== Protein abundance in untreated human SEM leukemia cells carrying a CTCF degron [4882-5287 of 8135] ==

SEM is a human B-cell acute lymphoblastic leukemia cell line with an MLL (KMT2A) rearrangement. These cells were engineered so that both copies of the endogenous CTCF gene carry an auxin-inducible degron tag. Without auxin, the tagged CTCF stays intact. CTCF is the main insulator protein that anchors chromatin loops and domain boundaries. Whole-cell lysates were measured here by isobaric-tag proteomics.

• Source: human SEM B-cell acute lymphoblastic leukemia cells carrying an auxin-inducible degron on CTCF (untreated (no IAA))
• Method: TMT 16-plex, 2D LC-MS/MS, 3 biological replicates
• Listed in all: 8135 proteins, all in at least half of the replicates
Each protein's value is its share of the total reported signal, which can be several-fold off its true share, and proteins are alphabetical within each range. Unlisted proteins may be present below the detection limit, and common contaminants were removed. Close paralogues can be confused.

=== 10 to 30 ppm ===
ABAT (4-aminobutyrate aminotransferase, mitochondrial) [P80404]; ABHD16A (Phosphatidylserine lipase ABHD16A) [O95870]; ABL2 (Tyrosine-protein kinase ABL2) [P42684]; ACAD10 (Acyl-CoA dehydrogenase family member 10) [Q6JQN1]; ACCS (1-aminocyclopropane-1-carboxylate synthase-like protein 1) [Q96QU6]; ACOT1 (Acyl-coenzyme A thioesterase 1) [Q86TX2]; ACSL5 (Long-chain-fatty-acid--CoA ligase 5) [Q9ULC5]; ACSS1 (Acetyl-coenzyme A synthetase 2-like, mitochondrial) [Q9NUB1]; ADAM17 (Disintegrin and metalloproteinase domain-containing protein 17) [P78536]; ADARB1 (Double-stranded RNA-specific editase 1) [P78563]; ADD2 (Beta-adducin) [P35612]; AEBP1 (Adipocyte enhancer-binding protein 1) [Q8IUX7]; AGPAT5 (1-acyl-sn-glycerol-3-phosphate acyltransferase epsilon) [Q9NUQ2]; AK5 (Adenylate kinase isoenzyme 5) [Q9Y6K8]; AKNA (Microtubule organization protein AKNA) [Q7Z591]; ALAD (Delta-aminolevulinic acid dehydratase) [P13716]; ALKBH6 (Probable RNA/DNA demethylase ALKBH6) [Q3KRA9]; ALOX5AP (Arachidonate 5-lipoxygenase-activating protein) [P20292]; ANAPC4 (Anaphase-promoting complex subunit 4) [Q9UJX5]; ANKRD27 (Ankyrin repeat domain-containing protein 27) [Q96NW4].
ANKRD28 (Serine/threonine-protein phosphatase 6 regulatory ankyrin repeat subunit A) [O15084]; ANKRD31 (Ankyrin repeat domain-containing protein 31) [Q8N7Z5]; ANKS1A (Ankyrin repeat and SAM domain-containing protein 1A) [Q92625]; ANO10 (Anoctamin-10) [Q9NW15]; AP4B1 (AP-4 complex subunit beta-1) [Q9Y6B7]; AP4M1 (AP-4 complex subunit mu-1) [O00189]; APLP2 (Amyloid beta precursor like protein 2) [Q06481]; APOL3 (Apolipoprotein L3) [O95236]; APOOL (MICOS complex subunit MIC27) [Q6UXV4]; APTX (Aprataxin) [Q7Z2E3]; ARHGAP21 (Rho GTPase-activating protein 21) [Q5T5U3]; ARHGAP9 (Rho GTPase-activating protein 9) [Q9BRR9]; ARHGEF12 (Rho guanine nucleotide exchange factor 12) [Q9NZN5]; ARHGEF18 (Rho guanine nucleotide exchange factor 18) [Q6ZSZ5]; ARIH1 (E3 ubiquitin-protein ligase ARIH1) [Q9Y4X5]; ASAP2 (Arf-GAP with SH3 domain, ANK repeat and PH domain-containing protein 2) [O43150]; ASXL2 (Putative Polycomb group protein ASXL2) [Q76L83]; ATP13A3 (Cation-transporting ATPase) [A0A2R8YDN7]; ATP2C1 (Calcium-transporting ATPase type 2C member 1) [P98194]; ATP9B (Probable phospholipid-transporting ATPase IIB) [O43861].
ATRN (Attractin) [O75882]; B4DHK3 (cDNA FLJ53788, highly similar to Homo sapiens misato homolog 1 (MSTO1), mRNA); B4DIB4 (cDNA FLJ57113, highly similar to N-acetylgalactosaminyltransferase 7); B4DNL0 (cDNA FLJ52959, highly similar to Growth hormone-inducible transmembrane protein); B4GALT1 (Beta-1,4-galactosyltransferase 1) [P15291]; B8XCX8 (EPC1/ASXL2b fusion protein); BAG4 (BAG family molecular chaperone regulator 4) [O95429]; BANP (Protein BANP) [Q8N9N5]; BCKDK (Branched-chain alpha-ketoacid dehydrogenase kinase) [O14874]; BCS1L (Mitochondrial chaperone BCS1) [Q9Y276]; BICRA (BRD4-interacting chromatin-remodeling complex-associated protein) [Q9NZM4]; BRAP (BRCA1-associated protein) [Q7Z569]; BRD9 (Bromodomain-containing protein 9) [Q9H8M2]; BRIP1 (Fanconi anemia group J protein) [Q9BX63]; BTN3A1 (Butyrophilin subfamily 3 member A1) [O00481]; C18orf21 (UPF0711 protein C18orf21) [Q32NC0]; CACTIN (Splicing factor Cactin) [Q8WUQ7]; CAMK1D (Calcium/calmodulin-dependent protein kinase type 1D) [Q8IU85]; CAMSAP2 (Calmodulin-regulated spectrin-associated protein 2) [Q08AD1]; CCDC170 (Coiled-coil domain-containing protein 170) [Q8IYT3].
CCDC171 (Coiled-coil domain-containing protein 171) [Q6TFL3]; CCDC186 (Coiled-coil domain-containing protein 186) [Q7Z3E2]; CCDC194 (Coiled-coil domain-containing protein 194) [A0A1B0GVG4]; CCDC71 (Coiled-coil domain-containing protein 71) [Q8IV32]; CCDC71L (Coiled-coil domain-containing protein 71L) [Q8N9Z2]; CCDC88C (Protein Daple) [Q9P219]; CCHCR1_31124822_17aa_1; CCNE2 (G1/S-specific cyclin-E2) [O96020]; CD248 (Endosialin) [Q9HCU0]; CDAN1 (Codanin-1) [Q8IWY9]; CDC25A (M-phase inducer phosphatase 1) [P30304]; CDC45 (Cell division control protein 45 homolog) [O75419]; CDCA3 (Cell division cycle-associated protein 3) [Q99618]; CDK2AP1 (Cyclin-dependent kinase 2-associated protein 1) [O14519]; CDK5 (Cyclin-dependent kinase 5) [Q00535]; CENPE (Centromere-associated protein E) [Q02224]; CEP83 (Centrosomal protein of 83 kDa) [Q9Y592]; CFAP54 (Cilia- and flagella-associated protein 54) [Q96N23]; CHAC2 (Glutathione-specific gamma-glutamylcyclotransferase 2) [Q8WUX2]; CHM (Rab proteins geranylgeranyltransferase component A 1) [P24386].
CHN1_175870066_103aa; CIAO2A (Cytosolic iron-sulfur assembly component 2A) [Q9H5X1]; CLMN (Calmin) [Q96JQ2]; CNNM3 (Metal transporter CNNM3) [Q8NE01]; CNST_246754913_12aa; COG1 (Conserved oligomeric Golgi complex subunit 1) [Q8WTW3]; COL16A1 (Collagen alpha-1(XVI) chain) [Q07092]; COQ6 (Ubiquinone biosynthesis monooxygenase COQ6, mitochondrial) [Q9Y2Z9]; CPNE7 (Copine-7) [Q9UBL6]; CRYZL1 (Quinone oxidoreductase-like protein 1) [O95825]; CTNNB1 (Catenin beta-1) [P35222]; CTU1 (Cytoplasmic tRNA 2-thiolation protein 1) [Q7Z7A3]; CUEDC2 (CUE domain-containing protein 2) [Q9H467]; CYP20A1 (Cytochrome P450 20A1) [Q6UW02]; D7RF68 (AGTRAP-BRAF fusion protein); DCC1 (Defective in sister chromatid cohesion homolog 1 (S. cerevisiae), isoform CRA_a) [A0A024R9J7]; DCHS1 (Protocadherin-16) [Q96JQ0]; DCP1B (mRNA-decapping enzyme 1B) [Q8IZD4]; DDX11 (ATP-dependent DNA helicase DDX11) [Q96FC9]; DENND5B (DENN domain-containing protein 5B) [Q6ZUT9].
DEPDC1 (DEP domain-containing protein 1A) [Q5TB30]; DEPDC5 (GATOR1 complex protein DEPDC5) [O75140]; DERL1 (Derlin-1) [Q9BUN8]; DGKD (Diacylglycerol kinase delta) [Q16760]; DHPS (Deoxyhypusine synthase) [P49366]; DHX35 (Probable ATP-dependent RNA helicase DHX35) [Q9H5Z1]; DLG2 (Disks large homolog 2) [Q15700]; DNAH1 (Dynein axonemal heavy chain 1) [Q9P2D7]; DNAH12 (Dynein heavy chain 12, axonemal) [E9PG32]; DNMT3B (DNA (cytosine-5)-methyltransferase 3B) [Q9UBC3]; DOCK5 (Dedicator of cytokinesis protein 5) [Q9H7D0]; DROSHA (Ribonuclease 3) [Q9NRR4]; DTNB (Dystrobrevin beta) [O60941]; DUS2 (tRNA-dihydrouridine(20) synthase [NAD(P)+]-like) [Q9NX74]; DYM (Dymeclin) [Q7RTS9]; EARS2 (Nondiscriminating glutamyl-tRNA synthetase EARS2, mitochondrial) [Q5JPH6]; ELP6 (Elongator complex protein 6) [Q0PNE2]; EMC2 (ER membrane protein complex subunit 2) [Q15006]; EML2 (Echinoderm microtubule-associated protein-like 2) [O95834]; EML3 (Echinoderm microtubule-associated protein-like 3) [Q32P44].
ENG (Endoglin) [P17813]; ERLEC1 (Endoplasmic reticulum lectin 1) [Q96DZ1]; EXO1 (Exonuclease 1) [Q9UQ84]; FAM111A (Serine protease FAM111A) [Q96PZ2]; FAM193A (Protein FAM193A) [A0A1B0GVL4]; FAM210A (Protein FAM210A) [Q96ND0]; FAM8A1 (Protein FAM8A1) [Q9UBU6]; FASTKD2 (FAST kinase domain-containing protein 2, mitochondrial) [Q9NYY8]; FBRSL1 (Fibrosin-1-like protein) [A0A3B3IRR3]; FBXO38 (F-box only protein 38) [Q6PIJ6]; FBXO41 (F-box only protein 41) [Q8TF61]; FBXO45 (F-box/SPRY domain-containing protein 1) [P0C2W1]; FLYWCH2 (FLYWCH family member 2) [Q96CP2]; FNBP1L (Formin-binding protein 1-like) [Q5T0N5]; FOCAD (Focadhesin) [Q5VW36]; FRMD8 (FERM domain-containing protein 8) [Q9BZ67]; GABARAPL2 (Gamma-aminobutyric acid receptor-associated protein-like 2) [P60520]; GCLC (Glutamate--cysteine ligase catalytic subunit) [P48506]; GEN1 (Flap endonuclease GEN homolog 1) [Q17RS7]; GHITM (Growth hormone-inducible transmembrane protein) [Q9H3K2].
GIGYF1 (GRB10-interacting GYF protein 1) [O75420]; GINS2 (DNA replication complex GINS protein PSF2) [Q9Y248]; GMPPA (Mannose-1-phosphate guanylyltransferase regulatory subunit alpha) [Q96IJ6]; GNE (Bifunctional UDP-N-acetylglucosamine 2-epimerase/N-acetylmannosamine kinase) [Q9Y223]; GPANK1 (G patch domain and ankyrin repeat-containing protein 1) [O95872]; GRB10 (Growth factor receptor-bound protein 10) [Q13322]; GTF2A2 (Transcription initiation factor IIA subunit 2) [P52657]; HELB (DNA helicase B) [Q8NG08]; HERC4 (Probable E3 ubiquitin-protein ligase HERC4) [Q5GLZ8]; HJURP (Holliday junction recognition protein) [Q8NCD3]; HMBOX1 (Homeobox-containing protein 1) [Q6NT76]; HMG20A (High mobility group protein 20A) [Q9NP66]; HOOK2 (Protein Hook homolog 2) [Q96ED9]; HPS6 (BLOC-2 complex member HPS6) [Q86YV9]; HSF2 (Heat shock factor protein 2) [Q03933]; ICE2 (Little elongation complex subunit 2) [Q659A1]; IFI30 (Gamma-interferon-inducible lysosomal thiol reductase) [P13284]; ING4 (Inhibitor of growth protein 4) [Q9UNL4]; INIP (SOSS complex subunit C) [Q9NRY2]; INTS14 (Integrator complex subunit 14) [Q96SY0].
INTS5 (Integrator complex subunit 5) [Q6P9B9]; IQSEC1 (IQ motif and SEC7 domain-containing protein 1) [Q6DN90]; IRF4 (Interferon regulatory factor 4) [Q15306]; ITGA5 (Integrin, alpha 5 (Fibronectin receptor, alpha polypeptide), isoform CRA_b) [A0A024RB01]; ITGAE (Integrin alpha-E) [P38570]; ITGAV (Integrin alpha-V) [P06756]; KAT2A (Histone acetyltransferase KAT2A) [Q92830]; KCNQ5 (Potassium voltage-gated channel subfamily KQT member 5) [Q9NR82]; KHNYN (Protein KHNYN) [O15037]; KIDINS220 (Kinase D-interacting substrate of 220 kDa) [Q9ULH0]; KIF21A (Kinesin-like protein KIF21A) [Q7Z4S6]; KNSTRN (Small kinetochore-associated protein) [Q9Y448]; L2HGDH (L-2-hydroxyglutarate dehydrogenase, mitochondrial) [Q9H9P8]; LIN54 (Protein lin-54 homolog) [Q6MZP7]; LIN9 (Protein lin-9 homolog) [Q5TKA1]; LINC01003_152161978_18aa; LLGL1 (Lethal(2) giant larvae protein homolog 1) [Q15334]; LMAN2L (VIP36-like protein) [Q9H0V9]; LNPEP (Leucyl-cystinyl aminopeptidase) [Q9UIQ6]; LPP (Lipoma-preferred partner) [Q93052].
LRRC1 (Leucine-rich repeat-containing protein 1) [Q9BTT6]; LRRC14 (Leucine-rich repeat-containing protein 14) [Q15048]; LRRC8A (Volume-regulated anion channel subunit LRRC8A) [Q8IWT6]; MAGEF1 (Melanoma-associated antigen F1) [Q9HAY2]; MAN1B1 (Endoplasmic reticulum mannosyl-oligosaccharide 1,2-alpha-mannosidase) [Q9UKM7]; MAN2A2 (Alpha-mannosidase 2x) [P49641]; MAP2K5_67835333_107aa; MAP3K4 (Mitogen-activated protein kinase kinase kinase 4) [Q9Y6R4]; MAP4K5 (Mitogen-activated protein kinase kinase kinase kinase 5) [Q9Y4K4]; MAPDA (N6-Methyl-AMP deaminase) [Q6DHV7]; MED20 (Mediator of RNA polymerase II transcription subunit 20) [Q9H944]; MED25 (Mediator of RNA polymerase II transcription subunit 25) [Q71SY5]; MELK (Maternal embryonic leucine zipper kinase) [Q14680]; METTL5 (rRNA N(6)-adenosine-methyltransferase METTL5) [Q9NRN9]; MIB1 (E3 ubiquitin-protein ligase MIB1) [Q86YT6]; MINK1 (Misshapen-like kinase 1) [Q8N4C8]; MIPEP (Mitochondrial intermediate peptidase) [Q99797]; MIS18A (Protein Mis18-alpha) [Q9NYP9]; MLKL (Mixed lineage kinase domain-like protein) [Q8NB16]; MPDZ (Multiple PDZ domain protein) [O75970].
MRM1 (rRNA methyltransferase 1, mitochondrial) [Q6IN84]; MRPL15 (Large ribosomal subunit protein uL15m) [Q9P015]; MRPL23 (Large ribosomal subunit protein uL23m) [Q16540]; MRPL27 (Large ribosomal subunit protein bL27m) [Q9P0M9]; MRPL4 (Large ribosomal subunit protein uL4m) [Q9BYD3]; MRPL54 (Large ribosomal subunit protein mL54) [Q6P161]; MSL1 (Male-specific lethal 1 homolog) [Q68DK7]; MSL2 (E3 ubiquitin-protein ligase MSL2) [Q9HCI7]; MSTO1 (Protein misato homolog 1) [Q9BUK6]; MTHFSD (Methenyltetrahydrofolate synthase domain-containing protein) [Q2M296]; MTMR2 (Phosphatidylinositol-3,5-bisphosphate 3-phosphatase MTMR2) [Q13614]; MTRR (Methionine synthase reductase) [Q9UBK8]; MVK (Mevalonate kinase) [Q03426]; MYEF2 (Myelin expression factor 2) [Q9P2K5]; NAA40 (N-alpha-acetyltransferase 40) [Q86UY6]; NAXD (ATP-dependent (S)-NAD(P)H-hydrate dehydratase) [Q8IW45]; NCEH1 (Neutral cholesterol ester hydrolase 1) [Q6PIU2]; NCK2 (Cytoplasmic protein NCK2) [O43639]; NCKAP5L (Nck-associated protein 5-like) [Q9HCH0]; NCKIPSD (NCK-interacting protein with SH3 domain) [Q9NZQ3].
NCOA6 (Nuclear receptor coactivator 6) [Q14686]; NDEL1 (Nuclear distribution protein nudE-like 1) [Q9GZM8]; NECTIN3 (Nectin-3) [Q9NQS3]; NEK1 (Serine/threonine-protein kinase Nek1) [Q96PY6]; NF2 (Merlin) [P35240]; NFATC2 (Nuclear factor of activated T-cells, cytoplasmic 2) [Q13469]; NFKBIE (NF-kappa-B inhibitor epsilon) [O00221]; NLGN1_173322148_13aa; NMT2 (Glycylpeptide N-tetradecanoyltransferase 2) [O60551]; NT5C3A (Cytosolic 5'-nucleotidase 3A) [Q9H0P0]; NTHL1 (Endonuclease III-like protein 1) [P78549]; NTMT1 (N-terminal Xaa-Pro-Lys N-methyltransferase 1) [Q9BV86]; NUBP2 (Cytosolic Fe-S cluster assembly factor NUBP2) [Q9Y5Y2]; NUP37 (Nucleoporin Nup37) [Q8NFH4]; ODF2 (Outer dense fiber protein 2) [Q5BJF6]; OPTN (Optineurin) [Q96CV9]; OSBPL2 (Oxysterol-binding protein-related protein 2) [Q9H1P3]; PAPOLG (Poly(A) polymerase gamma) [Q9BWT3]; PAPSS2 (Bifunctional 3'-phosphoadenosine 5'-phosphosulfate synthase 2) [O95340]; PARL (Presenilin-associated rhomboid-like protein, mitochondrial) [Q9H300].
PARP15 (Protein mono-ADP-ribosyltransferase PARP15) [Q460N3]; PBXIP1 (Pre-B-cell leukemia transcription factor-interacting protein 1) [Q96AQ6]; PCCB (Propionyl-CoA carboxylase beta chain, mitochondrial) [P05166]; PCIF1 (mRNA (2'-O-methyladenosine-N(6)-)-methyltransferase) [Q9H4Z3]; PCYOX1 (Prenylcysteine oxidase 1) [Q9UHG3]; PDCL (Phosducin-like protein) [Q13371]; PDIA5 (Protein disulfide-isomerase A5) [Q14554]; PECAM1 (Platelet endothelial cell adhesion molecule) [P16284]; PEX6 (Peroxisomal ATPase PEX6) [Q13608]; PHF11 (PHD finger protein 11) [Q9UIL8]; PHKA2 (Phosphorylase b kinase regulatory subunit alpha, liver isoform) [P46019]; PIGN (GPI ethanolamine phosphate transferase 1) [O95427]; PIK3CB (Phosphatidylinositol 4,5-bisphosphate 3-kinase catalytic subunit beta isoform) [P42338]; PIK3R2 (Phosphatidylinositol 3-kinase regulatory subunit beta) [O00459]; PLCG1 (1-phosphatidylinositol 4,5-bisphosphate phosphodiesterase gamma-1) [P19174]; PLEKHG3 (Pleckstrin homology domain-containing family G member 3) [A1L390]; PLEKHO2 (Pleckstrin homology domain-containing family O member 2) [Q8TD55]; PNPLA6 (Patatin-like phospholipase domain-containing protein 6) [Q8IY17]; POLR2M (DNA-directed RNA polymerase II subunit GRINL1A) [P0CAP2]; POU2F1 (POU domain, class 2, transcription factor 1) [P14859].
PPFIA2 (Liprin-alpha-2) [O75334]; PPP2R2D (Serine/threonine-protein phosphatase 2A 55 kDa regulatory subunit B delta isoform) [Q66LE6]; PPP2R5A (Serine/threonine-protein phosphatase 2A 56 kDa regulatory subunit alpha isoform) [Q15172]; PPP4R4 (Serine/threonine-protein phosphatase 4 regulatory subunit 4) [Q6NUP7]; PRAG1 (Inactive tyrosine-protein kinase PRAG1) [Q86YV5]; PRG4 (Proteoglycan 4) [Q92954]; PRMT1 (Protein arginine N-methyltransferase 1) [Q99873]; PRPF39 (Pre-mRNA-processing factor 39) [Q86UA1]; PRR3 (Proline-rich protein 3) [P79522]; PTPN18 (Tyrosine-protein phosphatase non-receptor type 18) [Q99952]; PTPN7 (Tyrosine-protein phosphatase non-receptor type 7) [P35236]; PTPRE (Receptor-type tyrosine-protein phosphatase epsilon) [P23469]; PTPRG-AS1_62303513_11aa; PUS7L (Pseudouridylate synthase PUS7L) [Q9H0K6]; PXN (Paxillin) [P49023]; Q6ZNF7 (cDNA FLJ16146 fis, clone BRAMY2040159, highly similar to Homo sapiens MRIP-1 mRNA); Q99785 (Tumor protein p53-inducible protein 11); R3HDM2 (R3H domain-containing protein 2) [B5MCU0]; RABGGTA (Geranylgeranyl transferase type-2 subunit alpha) [Q92696]; RALGPS2 (Ras-specific guanine nucleotide-releasing factor RalGPS2) [Q86X27].
RAMAC (RNA guanine-N7 methyltransferase activating subunit) [Q9BTL3]; RAPGEF1 (Rap guanine nucleotide exchange factor 1) [Q13905]; RBCK1 (RanBP-type and C3HC4-type zinc finger-containing protein 1) [Q9BYM8]; RBM48 (RNA-binding protein 48) [Q5RL73]; RBMS1 (RNA-binding motif, single-stranded-interacting protein 1) [P29558]; RECQL5 (ATP-dependent DNA helicase Q5) [O94762]; RELB (Transcription factor RelB) [Q01201]; RHBDD2 (Rhomboid domain-containing protein 2) [Q6NTF9]; RIDA (2-iminobutanoate/2-iminopropanoate deaminase) [P52758]; RIPK1 (Receptor-interacting serine/threonine-protein kinase 1) [Q13546]; RMDN3 (Regulator of microtubule dynamics protein 3) [Q96TC7]; RMI2 (RecQ-mediated genome instability protein 2) [Q96E14]; ROMO1 (Reactive oxygen species modulator 1) [P60602]; RPAP1 (RNA polymerase II-associated protein 1) [Q9BWH6]; RPP40 (Ribonuclease P protein subunit p40) [O75818]; RPS6KA5 (Ribosomal protein S6 kinase alpha-5) [O75582]; RRP36 (Ribosomal RNA processing protein 36 homolog) [Q96EU6]; RTKN (Rhotekin) [Q9BST9]; SCLT1 (Sodium channel and clathrin linker 1) [Q96NL6]; SCYL3 (Protein-associating with the carboxyl-terminal domain of ezrin) [Q8IZE3].
SECISBP2L (Selenocysteine insertion sequence-binding protein 2-like) [Q93073]; SELENOH (Selenoprotein H) [Q8IZQ5]; SENP7 (Sentrin-specific protease 7) [Q9BQF6]; SERF1A (Small EDRK-rich factor 1) [O75920]; SGF29 (SAGA-associated factor 29) [Q96ES7]; SH2D4B (SH2 domain-containing protein 4B) [Q5SQS7]; SHARPIN (Sharpin) [Q9H0F6]; SHQ1 (Protein SHQ1 homolog) [Q6PI26]; SIN3B (Paired amphipathic helix protein Sin3b) [O75182]; SLC12A7 (Solute carrier family 12 member 7) [Q9Y666]; SLC15A4 (Solute carrier family 15 member 4) [Q8N697]; SLC20A1 (Sodium-dependent phosphate transporter 1) [Q8WUM9]; SLC27A3 (Long-chain fatty acid transport protein 3) [Q5K4L6]; SLC7A2 (Cationic amino acid transporter 2) [P52569]; SLC7A5 (Large neutral amino acids transporter small subunit 1) [Q01650]; SLMAP (Sarcolemmal membrane-associated protein) [Q14BN4]; SMG9 (Nonsense-mediated mRNA decay factor SMG9) [Q9H0W8]; SMYD3 (Histone-lysine N-methyltransferase SMYD3) [Q9H7B4]; SNX15 (Sorting nexin-15) [Q9NRS6]; SPDL1 (Protein Spindly) [Q96EA4].
SPIN1 (Spindlin-1) [Q9Y657]; SRPRB (Signal recognition particle receptor subunit beta) [Q9Y5M8]; SSBP3 (Single-stranded DNA-binding protein 3) [Q9BWW4]; SSU72 (RNA polymerase II subunit A C-terminal domain phosphatase SSU72) [Q9NP77]; STARD7 (StAR-related lipid transfer protein 7, mitochondrial) [Q9NQZ5]; STK3 (Serine/threonine-protein kinase 3) [Q13188]; STON1 (Stonin-1) [Q9Y6Q2]; SUN1 (SUN domain-containing protein 1) [A0A146IHP0]; SUPT7L (STAGA complex 65 subunit gamma) [O94864]; SURF1 (Surfeit locus protein 1) [Q15526]; SUV39H1 (Histone-lysine N-methyltransferase SUV39H1) [O43463]; SUV39H2 (Histone-lysine N-methyltransferase SUV39H2) [Q9H5I1]; SVIP (Small VCP/p97-interacting protein) [Q8NHG7]; TAF6L (TAF6-like RNA polymerase II p300/CBP-associated factor-associated factor 65 kDa subunit 6L) [Q9Y6J9]; TAF9 (Transcription initiation factor TFIID subunit 9) [Q16594]; TBC1D2B (TBC1 domain family member 2B) [Q9UPU7]; TBC1D31 (TBC1 domain family member 31) [Q96DN5]; TCF25 (Ribosome quality control complex subunit TCF25) [Q9BQ70]; TCF7 (Transcription factor 7) [P36402]; TET3 (Methylcytosine dioxygenase TET3) [O43151].
TFB2M (Dimethyladenosine transferase 2, mitochondrial) [Q9H5Q4]; TGS1 (Trimethylguanosine synthase) [Q96RS0]; THAP12 (52 kDa repressor of the inhibitor of the protein kinase) [O43422]; THEM6 (Protein THEM6) [Q8WUY1]; TMED3 (Transmembrane emp24 domain-containing protein 3) [Q9Y3Q3]; TMEM245 (Transmembrane protein 245) [Q9H330]; TMEM68 (DGAT1/2-independent enzyme synthesizing storage lipids) [Q96MH6]; TNFAIP8 (Tumor necrosis factor alpha-induced protein 8) [O95379]; TOR1AIP2 (Torsin-1A-interacting protein 2) [Q8NFQ8]; TP53I11 (Tumor protein p53-inducible protein 11) [O14683]; TRAF3IP3 (TRAF3-interacting JNK-activating modulator) [Q9Y228]; TRAPPC9 (Trafficking protein particle complex subunit 9) [Q96Q05]; TRIP10 (Cdc42-interacting protein 4) [Q15642]; TRMT11 (tRNA (guanine(10)-N(2))-methyltransferase TRMT11) [Q7Z4G4]; TRMT5 (tRNA (guanine(37)-N(1))-methyltransferase) [Q32P41]; TRMT61B (tRNA (adenine(58)-N(1))-methyltransferase, mitochondrial) [Q9BVS5]; TRUB2 (Pseudouridylate synthase TRUB2, mitochondrial) [O95900]; TSC1 (Hamartin) [Q92574]; TSC22D2 (TSC22 domain family protein 2) [O75157]; TSSC4 (U5 small nuclear ribonucleoprotein TSSC4) [Q9Y5U2].
TTC28 (Tetratricopeptide repeat protein 28) [Q96AY4]; TTI1 (TELO2-interacting protein 1 homolog) [O43156]; TTI2 (TELO2-interacting protein 2) [Q6NXR4]; TUBGCP5 (Gamma-tubulin complex component 5) [Q96RT8]; TYW1 (S-adenosyl-L-methionine-dependent tRNA 4-demethylwyosine synthase TYW1) [Q9NV66]; UBE2Z (Ubiquitin-conjugating enzyme E2 Z) [Q9H832]; UCKL1 (Uridine-cytidine kinase-like 1) [Q9NWZ5]; UNC13C (Protein unc-13 homolog C) [Q8NB66]; UNC93B1 (Protein unc-93 homolog B1) [Q9H1C4]; UNK (RING finger protein unkempt homolog) [Q9C0B0]; USP25 (Ubiquitin carboxyl-terminal hydrolase 25) [Q9UHP3]; USP33 (Ubiquitin carboxyl-terminal hydrolase 33) [Q8TEY7]; VAMP7 (Vesicle-associated membrane protein 7) [P51809]; VPS33B (Vacuolar protein sorting-associated protein 33B) [Q9H267]; VPS41 (Vacuolar protein sorting-associated protein 41 homolog) [P49754]; VPS72 (Vacuolar protein sorting-associated protein 72 homolog) [Q15906]; VRK2 (Serine/threonine-protein kinase VRK2) [Q86Y07]; WDR62 (WD repeat-containing protein 62) [O43379]; WDR81 (WD repeat-containing protein 81) [Q562E7]; WDR89 (WD repeat-containing protein 89) [Q96FK6].
WWP2 (NEDD4-like E3 ubiquitin-protein ligase WWP2) [O00308]; XPO6 (Exportin-6) [Q96QU8]; YPEL5 (Protein yippee-like 5) [P62699]; ZBED4 (Zinc finger BED domain-containing protein 4) [O75132]; ZBTB47 (Zinc finger and BTB domain-containing protein 47) [Q9UFB7]; ZC3H10 (Zinc finger CCCH domain-containing protein 10) [Q96K80]; ZC3H3 (Zinc finger CCCH domain-containing protein 3) [Q8IXZ2]; ZDHHC13 (Palmitoyltransferase ZDHHC13) [Q8IUH4]; ZEB2 (Zinc finger E-box-binding homeobox 2) [O60315]; ZFAND3 (AN1-type zinc finger protein 3) [Q9H8U3]; ZFHX3 (Zinc finger homeobox protein 3) [Q15911]; ZKSCAN8 (Zinc finger protein with KRAB and SCAN domains 8) [Q15776]; ZNF133 (Zinc finger protein 133) [P52736]; ZNF136 (Zinc finger protein 136) [P52737]; ZNF184 (Zinc finger protein 184) [Q99676]; ZNF189 (Zinc finger protein 189) [O75820]; ZNF23 (Zinc finger protein 23) [P17027]; ZNF337 (Zinc finger protein 337) [Q9Y3M9]; ZNF362 (Zinc finger protein 362) [Q5T0B9]; ZNF384 (Zinc finger protein 384) [Q8TF68].
ZNF516 (Zinc finger protein 516) [Q92618]; ZNF525 (Zinc finger protein 525) [Q8N782]; ZNF579 (Zinc finger protein 579) [Q8NAF0]; ZNF85 (Zinc finger protein 85) [Q03923]; ZNF852 (Zinc finger protein 852) [Q6ZMS4]; ZYG11B (Protein zyg-11 homolog B) [Q9C0D3].